Title: Proteome of human acute myeloid leukaemia cells carrying a control shRNA [1-288 of 6631]

Whole-cell lysates of cultured human acute myeloid leukaemia cells transduced with a non-targeting control shRNA were analysed by label-free data-independent acquisition mass spectrometry. These cells are the reference for studying TGS1, the enzyme that adds two extra methyl groups to the 7-methylguanosine cap of snRNAs, snoRNAs and some mRNAs.

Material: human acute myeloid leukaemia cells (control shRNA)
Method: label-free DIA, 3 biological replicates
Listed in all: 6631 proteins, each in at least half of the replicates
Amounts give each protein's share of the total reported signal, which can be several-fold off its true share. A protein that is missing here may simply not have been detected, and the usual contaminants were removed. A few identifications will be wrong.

Rank	Gene	Protein id	Abundance (%)
1	ENO1	P06733	2.3
2	ACTB/ACTG1	P60709	1.8
3	PGK1	P00558	1.2
4	HNRNPA2B1	P22626	1.1
5	HSPA8	P11142	0.96
6	TUBA4A/TUBA8	P68366	0.95
7	GAPDH	P04406	0.95
8	LDHA	P00338	0.88
9	HSP90AB1	P08238	0.88
10	MSN	P26038	0.77
11	TUBB/TUBB4B/TUBB3/…	P07437	0.76
12	RAN	P62826	0.75
13	ALDOA	P04075	0.74
14	HNRNPA1/HNRNPA1L2	P09651	0.74
15	PKM	P14618	0.69
16	HSPD1	P10809	0.68
17	CA2	P00918	0.66
18	VIM	P08670	0.65
19	MDH2	P40926	0.62
20	MIF	P14174	0.62
21	PPIA	P62937	0.59
22	EEF1A1/EEF1A1P5	P68104	0.58
23	TAGLN2	P37802	0.56
24	TPI1	P60174	0.56
25	CORO1A	P31146	0.54
26	PFN1	P07737	0.54
27	LDHB	P07195	0.53
28	TUBA1B/TUBA1A/TUBA1C	P68363	0.51
29	SRSF3	P84103	0.48
30	PPIB	P23284	0.48
31	EEF2	P13639	0.46
32	YWHAZ	P63104	0.43
33	AK2	P54819	0.41
34	RPS25	P62851	0.41
35	EIF5A/EIF5A2	P63241	0.39
36	HNRNPA3	P51991	0.38
37	HSPE1	P61604	0.37
38	H2BC12/H2BC11/H2BC17/…	O60814	0.37
39	GPI	P06744	0.37
40	RPS18	P62269	0.36
41	NME2P1/NME2	O60361	0.36
42	P4HB	P07237	0.35
43	RPS19	P39019	0.33
44	TKT	P29401	0.32
45	RACK1	P63244	0.31
46	HNRNPC	P07910	0.31
47	SERBP1	Q8NC51	0.31
48	HSP90AA1	P07900	0.3
49	RPL27A	P46776	0.3
50	RPS21	P63220	0.29
51	SRSF2	Q01130	0.29
52	PTBP1	P26599	0.28
53	PRDX6	P30041	0.28
54	STIP1	P31948	0.28
55	RPL22	P35268	0.28
56	NCL	P19338	0.27
57	RPS29	P62273	0.26
58	HNRNPK	P61978	0.26
59	TUBB4B	P68371	0.26
60	FUS	P35637	0.25
61	ACTA1	P68133	0.25
62	STMN1	P16949	0.25
63	RPL31	P62899	0.25
64	SRSF1	Q07955	0.25
65	CLIC1	O00299	0.24
66	ARPC4	P59998	0.24
67	HNRNPD	Q14103	0.23
68	RPL6	Q02878	0.23
69	PRDX3	P30048	0.22
70	YWHAB	P31946	0.22
71	RPS20	P60866	0.22
72	CFL1	P23528	0.22
73	RPS9	P46781	0.22
74	CCT5	P48643	0.21
75	GANAB	Q14697	0.21
76	SUB1	P53999	0.21
77	RPL12	P30050	0.21
78	RPS28	P62857	0.2
79	RPS5	P46782	0.2
80	CNDP2	Q96KP4	0.19
81	ELAVL1	Q15717	0.19
82	FKBP4	Q02790	0.19
83	TALDO1	P37837	0.19
84	PGAM1	P18669	0.19
85	GSTP1	P09211	0.18
86	RPS16	P62249	0.18
87	RHOC/RHOA	P08134	0.18
88	RPS10	P46783	0.18
89	RPS15	P62841	0.18
90	RPS3A	P61247	0.17
91	ATP5F1A	P25705	0.17
92	PARK7	Q99497	0.17
93	PDIA3	P30101	0.17
94	RPS14	P62263	0.17
95	HSPA9	P38646	0.17
96	DDX39A/DDX39B	O00148	0.17
97	NPM1	P06748	0.17
98	HSP90B1	P14625	0.16
99	RPS2	P15880	0.16
100	RPL35	P42766	0.16
101	PTGES3	Q15185	0.16
102	PSME2	Q9UL46	0.16
103	ATP5F1B	P06576	0.16
104	S100A11	P31949	0.16
105	PAICS	P22234	0.16
106	PSME1	Q06323	0.16
107	RPS7	P62081	0.15
108	RPS12	P25398	0.15
109	RPS17	P08708	0.15
110	GSTO1	P78417	0.15
111	HADHB	P55084	0.15
112	NME1	P15531	0.15
113	RPS15A	P62244	0.15
114	RPL11	P62913	0.15
115	FABP5	Q01469	0.15
116	SNRPD3	P62318	0.15
117	CCT8	P50990	0.15
118	RPS6	P62753	0.15
119	RPSA	P08865	0.15
120	CES1	P23141	0.14
121	ARHGDIB	P52566	0.14
122	RHOA	P61586	0.14
123	CS	O75390	0.14
124	HSPA5	P11021	0.13
125	RPL7	P18124	0.13
126	HNRNPM	P52272	0.13
127	ANXA2	P07355	0.13
128	HNRNPL	P14866	0.13
129	RPL27	P61353	0.13
130	PRDX2	P32119	0.13
131	ANP32A	P39687	0.13
132	RPS8	P62241	0.13
133	SRSF9	Q13242	0.13
134	YWHAE	P62258	0.12
135	SNRPD2	P62316	0.12
136	EZR	P15311	0.12
137	RPS3	P23396	0.12
138	H4C1	P62805	0.12
139	ZNFX1	Q9P2E3	0.12
140	PPA1	Q15181	0.12
141	PSMA1	P25786	0.12
142	SFPQ	P23246	0.12
143	ACAT1	P24752	0.12
144	SNRPD1	P62314	0.12
145	CDC37	Q16543	0.12
146	RPS4X	P62701	0.11
147	GOT2	P00505	0.11
148	PRDX1	Q06830	0.11
149	RPS11	P62280	0.11
150	CALR	P27797	0.11
151	RPL3	P39023	0.11
152	ARPC2	O15144	0.11
153	GNB1/GNB2/GNB4	P62873	0.1
154	FAU	P62861	0.1
155	ARPC1B	O15143	0.1
156	RPL39/RPL39P5	P62891	0.1
157	HNRNPU	Q00839	0.1
158	NUDC	Q9Y266	0.1
159	RPL8	P62917	0.1
160	RPL10	P27635	0.099
161	GDI2	P50395	0.099
162	MDH1	P40925	0.099
163	RPL7A	P62424	0.098
164	PRDX4	Q13162	0.096
165	RPS13	P62277	0.096
166	RBM3	P98179	0.096
167	EIF4A1	P60842	0.095
168	CCT3	P49368	0.095
169	HSPA1L	P34931	0.095
170	XRCC6	P12956	0.095
171	RPL15	P61313	0.094
172	VAC14	Q08AM6	0.094
173	SNRPB	P14678	0.093
174	PPA2	Q9H2U2	0.093
175	CCT6A	P40227	0.092
176	U2AF1	Q01081	0.092
177	PTPN6	P29350	0.092
178	SHMT2	P34897	0.092
179	YWHAG	P61981	0.092
180	ACTR2	P61160	0.091
181	RPL19	P84098	0.091
182	GDI1/GDI2	P31150	0.091
183	UBE2L3	P68036	0.091
184	FDPS	P14324	0.09
185	RPLP0	P05388	0.09
186	LCP1	P13796	0.09
187	PYGL	P06737	0.09
188	RPL26/RPL26L1	P61254	0.089
189	RPL4	P36578	0.089
190	RAC2	P15153	0.089
191	ALDOC	P09972	0.088
192	PDAP1	Q13442	0.088
193	RPS23	P62266	0.087
194	ACTN1	P12814	0.087
195	CCT7	Q99832	0.086
196	RPL13	P26373	0.086
197	ARPC3	O15145	0.086
198	ERP29	P30040	0.085
199	ANXA6	P08133	0.085
200	SF3B2	Q13435	0.085
201	SRSF6	Q13247	0.085
202	CCT2	P78371	0.084
203	GRB2	P62993	0.084
204	HNRNPAB	Q99729	0.084
205	TUFM	P49411	0.084
206	DUT	P33316	0.083
207	CCT4	P50991	0.083
208	WARS1	P23381	0.083
209	RPL18	Q07020	0.083
210	ABCE1	P61221	0.082
211	PDIA6	Q15084	0.081
212	CAP1	Q01518	0.081
213	SET	Q01105	0.081
214	UBE2I	P63279	0.08
215	RPL5	P46777	0.079
216	ATP5ME	P56385	0.079
217	RPL23A	P62750	0.079
218	NUDT21	O43809	0.079
219	RALY	Q9UKM9	0.078
220	GCAT	O75600	0.078
221	ACTBL2	Q562R1	0.078
222	FH	P07954	0.078
223	PFDN2	Q9UHV9	0.078
224	DDX17	Q92841	0.078
225	RPS27A/UBA52	P62979	0.078
226	DNAJC8	O75937	0.078
227	FBL	P22087	0.078
228	MESD	Q14696	0.077
229	LAP3	P28838	0.077
230	ASS1	P00966	0.077
231	HMGB1	P09429	0.076
232	XRCC5	P13010	0.076
233	H2AC11/H2AC7/H2AC20/…	P0C0S8	0.076
234	CACYBP	Q9HB71	0.075
235	ARPC5	O15511	0.075
236	ACADM	P11310	0.075
237	CANX	P27824	0.074
238	PA2G4	Q9UQ80	0.074
239	CTSC	P53634	0.074
240	ETFB	P38117	0.073
241	ATP5PO	P48047	0.072
242	RPL29	P47914	0.072
243	PSMA2	P25787	0.072
244	CAPZA2/CAPZA1	P47755	0.072
245	RPL36	Q9Y3U8	0.072
246	CAPZB	P47756	0.071
247	SRSF7	Q16629	0.071
248	RNH1	P13489	0.071
249	TCP1	P17987	0.07
250	RBMX/RBMXL1	P38159	0.07
251	FASN	P49327	0.07
252	RPL32	P62910	0.069
253	BSG	P35613	0.069
254	ACTR3	P61158	0.069
255	HNRNPF	P52597	0.069
256	LTA4H	P09960	0.068
257	KHDRBS1	Q07666	0.068
258	RANBP1	P43487	0.068
259	HNRNPH3	P31942	0.068
260	SDHB	P21912	0.068
261	PSMA6	P60900	0.068
262	RPL9	P32969	0.068
263	PSMD5	Q16401	0.068
264	CTPS1	P17812	0.067
265	APRT	P07741	0.067
266	ARHGDIA	P52565	0.067
267	PDIA4	P13667	0.066
268	SNRNP70	P08621	0.066
269	RPL24	P83731	0.066
270	RPL28	P46779	0.066
271	RPL10A	P62906	0.065
272	NME2	P22392	0.065
273	HNRNPUL2	Q1KMD3	0.065
274	TPP1	O14773	0.064
275	UBA1	P22314	0.064
276	NDRG1	Q92597	0.063
277	SSB	P05455	0.062
278	MYOF	Q9NZM1	0.062
279	RPL36A/RPL36AL	P83881	0.06
280	ILF3	Q12906	0.06
281	PABPC1	P11940	0.06
282	CAPRIN1	Q14444	0.06
283	SDHA	P31040	0.059
284	MYH9	P35579	0.059
285	EIF4B	P23588	0.059
286	APEX1	P27695	0.059
287	PSMA4	P25789	0.059
288	HSPA1A/HSPA1B	P0DMV8	0.059

Glycolytic enzymes (ENO1, PGK1, GAPDH, LDHA, ALDOA, PKM, TPI1) rank among the most abundant proteins, alongside chaperones, hnRNPs and cytoskeletal proteins. The leukocyte-specific actin regulator CORO1A is also near the top, which fits a haematopoietic origin.